Chlorocebus sabaeus ASPH, Aspartate beta-hydroxylase [A0A0D9RPB3]

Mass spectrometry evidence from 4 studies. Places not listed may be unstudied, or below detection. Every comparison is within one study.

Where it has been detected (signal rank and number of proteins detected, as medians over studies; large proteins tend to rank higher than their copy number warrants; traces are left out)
- Vero E6 cells | rank 1900 of 5100 (2 studies)
- Vero E6 cells (Chlorocebus sabaeus with Severe acute respiratory syndrome coronavirus 2) | rank 1900 of 4400 (3 studies, 1100 to 1900)
- COS-7 cells | rank 2900 of 7900 (1 study)